# PUS1 (Pseudouridylate synthase 1 homolog), Homo sapiens [Q9Y606] (entries 1 to 236 of 710)

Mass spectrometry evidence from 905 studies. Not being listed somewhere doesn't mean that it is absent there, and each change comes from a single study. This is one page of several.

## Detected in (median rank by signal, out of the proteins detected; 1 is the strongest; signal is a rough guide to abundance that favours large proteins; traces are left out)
* Flp-In T-REx 293 cells: rank 860 of 8300 (1 study)
* hESC-derived organoids: rank 800 of 7200 (1 study)
* PSN1 cells: rank 940 of 8900 (1 study)
* HL-60 cells: rank 740 of 5400 (5 studies, 690 to 930)
* SW1463 cells: rank 980 of 8600 (1 study)
* KM12C cells: rank 970 of 6800 (1 study)
* KM12SM cells: rank 1000 of 6700 (1 study)
* cancer cell lines: rank 1000 of 6900 (2 studies, 950 to 1100)
* ML-2 cells: rank 960 of 5800 (1 study)
* KMS-34 cells: rank 860 of 4700 (1 study)
* KM12L4a cells: rank 950 of 5600 (1 study)
* pluripotent stem cells: rank 970 of 5600 (1 study)
* hair shaft: rank 270 of 440 (1 study)
* 2-cell embryo: rank 1000 of 6100 (1 study)
* tonsil: rank 930 of 5000 (1 study)
* U1 cells (Homo sapiens with Human immunodeficiency virus 1): rank 1100 of 6400 (1 study)
* OCI-AML2 cells: rank 1000 of 5200 (2 studies, 610 to 1400)
* HMy2.C1R cells: rank 1200 of 7700 (1 study)
* NCI-H929 cells: rank 1300 of 8500 (1 study)
* HEK293A cells: rank 950 of 4400 (1 study)
* OPM-2 cells: rank 1300 of 8100 (1 study)
* LS180 cells: rank 1500 of 11000 (1 study)
* Kasumi-1 cells: rank 1000 of 4500 (3 studies, 710 to 1300)
* ME-1 cells: rank 1100 of 5800 (1 study)
* osteosarcoma cells: rank 1300 of 7100 (1 study)
* JHOC-5 cells: rank 1200 of 6900 (2 studies, 670 to 1800)
* PLB-985 cells: rank 1200 of 5900 (1 study)
* THP-1 macrophages (Homo sapiens with Vaccinia virus): rank 1300 of 7200 (1 study)
* RMG-1 cells: rank 760 of 2500 (1 study)
* KM12 cells: rank 1100 of 5500 (2 studies, 740 to 1500)
* NCI-H23 cells: rank 1200 of 5400 (2 studies, 1000 to 1300)
* MEG-01 cells: rank 1300 of 7300 (2 studies, 1200 to 1500)
* SIG-M5 cells: rank 1200 of 5800 (1 study)
* germinal vesicle oocytes: rank 1200 of 6000 (1 study)
* naive pluripotent stem cells: rank 1000 of 4300 (1 study)
* HD-MB03 cells: rank 1100 of 4300 (2 studies, 980 to 1100)
* giant cell tumor of bone cells: rank 1400 of 7000 (1 study)
* A549 cells (Homo sapiens with Human adenovirus C serotype 5): rank 1200 of 5600 (1 study)
* tumor pericytes: rank 1200 of 5600 (1 study)
* KCNR cells: rank 1500 of 8700 (1 study)
* acute myeloid leukemia cells: rank 1100 of 4300 (1 study)
* colorectal cancer organoids: rank 1300 of 6200 (3 studies, 1100 to 2000)
* Huh1 cells: rank 1300 of 5900 (2 studies, 1200 to 1300)
* bladder cancer cell lines: rank 1200 of 4900 (1 study)
* cervical squamous cell carcinoma cells: rank 1300 of 6300 (1 study)
* NALM-6 cells: rank 1500 of 8100 (1 study)
* MOLM-13 cells: rank 1200 of 4800 (4 studies, 410 to 1300)
* QBI-293 cells: rank 1400 of 7000 (1 study)
* RC-K8 cells: rank 1500 of 7800 (1 study)
* trophectoderm-like cells: rank 1600 of 8600 (1 study)
* HepAD38 cells: rank 1100 of 4400 (1 study)
* SU.86.86 cells: rank 1500 of 7900 (1 study)
* chronic lymphocytic leukemia cells: rank 1100 of 3800 (3 studies, 760 to 1800)
* MV4-11 cells: rank 1400 of 6300 (6 studies, 1200 to 2300)
* IGROV1 cells: rank 1200 of 5200 (1 study)
* BT-474 cells: rank 1300 of 5800 (4 studies, 560 to 2900)
* renal proximal tubular epithelial cells (Homo sapiens with BK polyomavirus): rank 1500 of 7500 (1 study)
* mammary epithelial and breast cancer cell lines: rank 1200 of 4300 (1 study)
* Mast97 cells: rank 1600 of 8700 (1 study)
* RT-112 cells: rank 890 of 2600 (1 study)
* renal proximal tubular epithelial cells: rank 1500 of 7500 (1 study)
* HEK293 Flp-In cells: rank 1600 of 8400 (1 study)
* MAST109 cells: rank 1700 of 8700 (1 study)
* NB4 cells: rank 1300 of 4900 (2 studies, 1200 to 1300)
* A2780 cells: rank 1400 of 6100 (4 studies, 1000 to 2400)
* lymphoma cell lines: rank 1700 of 9100 (1 study)
* melanoma: rank 1600 of 7300 (3 studies, 1500 to 3300)
* KG-1 cells: rank 1400 of 6000 (1 study)
* U937 cells: rank 1300 of 5400 (6 studies, 890 to 2200)
* mobilized peripheral blood CD34+ cells: rank 1700 of 8300 (1 study)
* LS1034 cells: rank 1600 of 7900 (1 study)
* OCI-AML5 cells: rank 1400 of 5900 (1 study)
* leukemic stem/progenitor cells: rank 1700 of 7800 (1 study)
* D283 Med cells: rank 1800 of 9600 (1 study)
* CD4+ T cells: rank 1700 of 7700 (3 studies, 1600 to 2000)
* Calu-3 cells: rank 1600 of 7400 (2 studies, 1600 to 1700)
* PL-21 cells: rank 1400 of 5700 (1 study)
* induced pluripotent stem cells: rank 1600 of 7300 (17 studies, middle half 1500 to 1900)
* H460 cells: rank 1300 of 4800 (2 studies)
* urothelial cells (Homo sapiens with BK polyomavirus): rank 1700 of 7500 (1 study)
* K562 cells: rank 1500 of 6100 (21 studies, middle half 1400 to 1700)
* OECM-1 cells: rank 1600 of 6700 (1 study)
* urothelial cells: rank 1700 of 7500 (1 study)
* Huh7 cells (Homo sapiens with MERS coronavirus): rank 1600 of 6900 (1 study)
* Calu-3 cells (Homo sapiens with Severe acute respiratory syndrome coronavirus 2): rank 1700 of 7400 (3 studies, 1600 to 2000)
* MCF7-TR cells: rank 1100 of 3100 (1 study)
* LP-1 cells: rank 1800 of 8100 (1 study)
* NT2 cells: rank 1600 of 6100 (2 studies, 1300 to 1800)
* LUHMES cells: rank 1400 of 4700 (2 studies, 860 to 1900)
* OVSAHO cells: rank 1400 of 5000 (1 study)
* C3A cells: rank 1200 of 3400 (1 study)
* MM6 cells: rank 1500 of 5900 (1 study)
* SF188 cells: rank 1100 of 2800 (1 study)
* AML blasts: rank 1500 of 5800 (2 studies, 970 to 2100)
* pancreatic cancer cells: rank 1600 of 6300 (3 studies, 740 to 1700)
* prostate tumor orthograft (Homo sapiens with Mus musculus): rank 1100 of 3000 (1 study)
* KYSE-270 cells: rank 1900 of 8300 (1 study)
* EOL-1 cells: rank 1600 of 5900 (1 study)
* SEM cells: rank 1800 of 8100 (1 study)
* 22Rv1 cells: rank 1500 of 5100 (8 studies, middle half 1300 to 1600)
* N/TERT-1 keratinocytes: rank 1700 of 6900 (1 study)
* cultured cancer cells: rank 1900 of 8300 (1 study)
* occipital artery: rank 1300 of 4200 (1 study)
* SW620 cells: rank 1700 of 6500 (5 studies, 1300 to 1900)
* Huh7 cells (Homo sapiens with SARS coronavirus): rank 1700 of 6500 (1 study)
* THP-1 cells (Homo sapiens with Semliki Forest virus): rank 1500 of 4900 (1 study)
* T24 cells: rank 1800 of 7700 (2 studies, 1400 to 2300)
* HepG2 cells: rank 1600 of 6000 (20 studies, middle half 1400 to 2000)
* liver metastasis: rank 1800 of 7000 (1 study)
* HT-29 cells: rank 1800 of 7100 (6 studies, 950 to 2500)
* Merkel cell carcinoma xenograft tumor (Homo sapiens with Mus musculus): rank 2200 of 11000 (1 study)
* colorectal adenoma: rank 1500 of 5200 (2 studies, 1500 to 1600)
* stem cell-derived cerebral organoids: rank 1600 of 5600 (1 study)
* VM-Cub-1 cells: rank 1000 of 2400 (1 study)
* RS4;11 cells: rank 1600 of 5800 (1 study)
* HEL92.1.7 cells: rank 1600 of 5800 (1 study)
* prostate cancer cells: rank 2000 of 8400 (2 studies, 1700 to 2200)
* SD-1 cells: rank 1600 of 5700 (1 study)
* imBMEP-A cells: rank 1300 of 3500 (1 study)
* embryonic stem cells: rank 1800 of 7200 (5 studies, 1200 to 2800)
* SNU-C5 cells (Homo sapiens with Escherichia coli): rank 2100 of 9100 (1 study)
* SET-2 cells: rank 1700 of 5900 (1 study)
* H441 cells: rank 1900 of 7600 (3 studies, 1300 to 2600)
* NB1 cells: rank 2000 of 8300 (2 studies, 2000 to 2100)
* A431 cells: rank 2000 of 7900 (3 studies, 1400 to 2700)
* BE(2)-C cells: rank 1600 of 5400 (2 studies, 1300 to 2000)
* Panc-1 cells: rank 1800 of 6200 (6 studies, 1400 to 2100)
* lung adenocarcinoma cells: rank 1900 of 7100 (2 studies, 1100 to 2600)
* SNU-C5 cells: rank 2000 of 8000 (1 study)
* Flp-In 293 cells: rank 2000 of 7700 (1 study)
* embryoid bodies: rank 1900 of 7200 (1 study)
* bone marrow mesenchymal stem cells: rank 1900 of 7100 (1 study)
* TEX cells: rank 1900 of 6800 (1 study)
* HUVEC-CS cells: rank 1800 of 5900 (1 study)
* MOLT-4 cells: rank 1700 of 5600 (2 studies, 1200 to 2200)
* peripheral blood AML blasts: rank 1700 of 5500 (1 study)
* CD34+ hematopoietic stem/progenitor cells: rank 1900 of 7000 (1 study)
* CD8+ CAR-T cells: rank 1800 of 6400 (1 study)
* Caco-2 cells: rank 1700 of 5700 (4 studies, 240 to 2400)
* LNCaP AI cells: rank 1900 of 6700 (1 study)
* peripheral blood leukemia cells: rank 1700 of 5600 (3 studies, 1700 to 1900)
* SW1710 cells: rank 1200 of 2500 (1 study)
* bone marrow plasma cells: rank 1600 of 4900 (2 studies, 1500 to 1800)
* NT2-D1 cells: rank 1600 of 4800 (1 study)
* iPSC-derived cardiomyocyte differentiation culture: rank 1500 of 4400 (1 study)
* KG-1a cells: rank 1800 of 6000 (1 study)
* AML cells: rank 1800 of 5800 (4 studies, 1000 to 2100)
* MEL202 R625G-DEG cells: rank 2100 of 7900 (1 study)
* Huh7 cells (Homo sapiens with Severe acute respiratory syndrome coronavirus 2): rank 1800 of 5900 (2 studies, 1300 to 2300)
* A375 cells: rank 1800 of 5900 (14 studies, middle half 1600 to 2200)
* A549 cells (Homo sapiens with Simian adenovirus Y25 with Severe acute respiratory syndrome coronavirus 2): rank 1900 of 6400 (1 study)
* epithelial cells: rank 1300 of 2900 (1 study)
* A549 cells (Homo sapiens with Severe acute respiratory syndrome coronavirus 2): rank 1600 of 4500 (3 studies, 1500 to 3200)
* DLD-1 cells: rank 1800 of 5600 (6 studies, 1600 to 2000)
* T-REx-293 cells: rank 2000 of 7100 (2 studies, 1600 to 2500)
* blastocyst: rank 1800 of 5800 (1 study)
* JJN-3 cells: rank 2200 of 8400 (1 study)
* colon cancer cells: rank 1900 of 6100 (1 study)
* proximal tubular epithelial cells: rank 1900 of 6400 (1 study)
* HAP1 cells: rank 2000 of 7100 (11 studies, middle half 1500 to 2300)
* HPAF-II cells: rank 1700 of 4900 (1 study)
* temporal artery: rank 1600 of 4200 (1 study)
* RD cells: rank 2100 of 7700 (2 studies, 1600 to 2700)
* Mono-Mac-6 cells: rank 1900 of 6000 (1 study)
* HCCLM3 cells: rank 1900 of 5800 (1 study)
* MCF10A cells: rank 2000 of 6800 (6 studies, 950 to 3400)
* HEL cells: rank 1800 of 5500 (1 study)
* OCI-AML3 cells: rank 1600 of 4300 (3 studies, 870 to 2000)
* TT cells: rank 2200 of 8100 (1 study)
* U-87 MG cells: rank 2200 of 7900 (2 studies, 1300 to 3000)
* A673 cells: rank 1900 of 5900 (2 studies, 1600 to 2200)
* Jurkat cells: rank 2000 of 6500 (13 studies, middle half 1800 to 2700)
* gastric cancer cell lines: rank 2100 of 7500 (1 study)
* THP-1 cells: rank 1800 of 5000 (16 studies, middle half 1600 to 2000)
* naive T cells: rank 1800 of 5400 (1 study)
* T-ALL cells: rank 2100 of 7500 (1 study)
* iPSC-derived microglia: rank 2000 of 6700 (2 studies, 1800 to 2200)
* MCF7 and T47D cells: rank 2100 of 7400 (1 study)
* HEK293 cells: rank 1900 of 6100 (43 studies, middle half 1600 to 2300)
* NIH:OVCAR-3 cells: rank 1800 of 4900 (1 study)
* AMO-1 cells: rank 1800 of 5300 (1 study)
* OE19 cells: rank 1400 of 3200 (1 study)
* MIA PaCa-2 cells: rank 2000 of 6100 (9 studies, middle half 1800 to 2200)
* platelets: rank 1500 of 3800 (2 studies, 1000 to 2000)
* SW480 and SW620 cells: rank 1500 of 3700 (1 study)
* K029A cells: rank 2100 of 6600 (1 study)
* THP-1 macrophages: rank 1900 of 5500 (7 studies, 1300 to 3100)
* CD4+CCR6+ T cells: rank 1800 of 5000 (1 study)
* LS174T cells: rank 1700 of 4700 (2 studies, 1500 to 2000)
* SW480 cells: rank 2100 of 6900 (7 studies, 1800 to 2400)
* MCF-7 cells: rank 1900 of 5400 (25 studies, middle half 1400 to 2000)
* patient-derived tumoroids: rank 2100 of 6600 (1 study)
* tumor-associated macrophages: rank 1700 of 4700 (2 studies, 1000 to 2500)
* HEK293T cells: rank 1900 of 5500 (40 studies, middle half 1500 to 2200)
* choroid plexus organoids: rank 2000 of 6300 (1 study)
* SKM-1 cells: rank 2000 of 6000 (1 study)
* 1BR3-hTERT cells: rank 2200 of 7400 (1 study)
* HFFF2 cells (Homo sapiens with Human betaherpesvirus 5): rank 2100 of 6800 (1 study)
* RPMI-8226 cells: rank 2000 of 6200 (2 studies, 1800 to 2300)
* A549 cells: rank 2100 of 6300 (25 studies, middle half 1800 to 2600)
* breast: rank 2000 of 5900 (1 study)
* UM-UC-3 cells: rank 1700 of 4100 (2 studies, 1600 to 1700)
* HaCaT cells: rank 2200 of 7100 (4 studies, 1500 to 2700)
* KBM-7 cells: rank 2300 of 7500 (1 study)
* 293T cells (Homo sapiens with Severe acute respiratory syndrome coronavirus 2): rank 2300 of 7600 (1 study)
* Ramos cells: rank 2000 of 5500 (4 studies, 1400 to 2500)
* pericytes: rank 2200 of 6500 (1 study)
* BLM cells: rank 2300 of 7700 (1 study)
* CD8+ T cells: rank 1400 of 2900 (1 study)
* memory T cells: rank 2000 of 5500 (1 study)
* Ewing sarcoma cells: rank 2300 of 7300 (1 study)
* CD34+ bone marrow cells: rank 1700 of 4100 (1 study)
* RKO cells: rank 2000 of 5600 (8 studies, middle half 1700 to 2200)
* SK-N-BE(2) cells (Homo sapiens with Human alphaherpesvirus 3): rank 2000 of 5600 (1 study)
* 143B cells: rank 1800 of 4500 (1 study)
* 293T cells: rank 2000 of 5400 (2 studies, 1700 to 2300)
* A549-ACE2 cells (Homo sapiens with Severe acute respiratory syndrome coronavirus 2): rank 2100 of 5700 (3 studies, 2000 to 3200)
* vertebra bone marrow: rank 2000 of 5400 (1 study)
* liver spheroids: rank 2100 of 5900 (1 study)
* ChiPS4 cells: rank 1700 of 3900 (1 study)
* SK-N-BE(2) cells: rank 2200 of 6600 (2 studies, 1900 to 2500)
* induced regulatory T cells: rank 1600 of 3500 (1 study)
* SK-MEL-147 cells: rank 2400 of 8000 (1 study)
* SK-N-BE(2)-C cells: rank 1900 of 4700 (1 study)
* H1944 cells: rank 1400 of 2700 (1 study)
* colon organoids: rank 2400 of 7500 (1 study)
* Burkitt lymphoma tumor: rank 1900 of 4900 (1 study)
* CD4+ CAR-T cells: rank 2000 of 5100 (1 study)
* Caco-2 cells (Homo sapiens with Severe acute respiratory syndrome coronavirus 2): rank 2000 of 5100 (4 studies, 1500 to 2400)
* A-498 cells: rank 2400 of 7400 (1 study)
* iPS cells: rank 1700 of 3800 (4 studies, 1500 to 2000)
* peripheral blood mononuclear cells: rank 2200 of 6100 (4 studies, 520 to 2700)
* HFFF-TERT fibroblasts: rank 2300 of 6900 (2 studies, 2000 to 2600)
* foreskin fibroblasts: rank 2400 of 7200 (1 study)
* iPSC-derived cardiac cells: rank 2300 of 6800 (1 study)
* pericytes (Homo sapiens with Human immunodeficiency virus 1 with Severe acute respiratory syndrome coronavirus 2): rank 2200 of 6500 (1 study)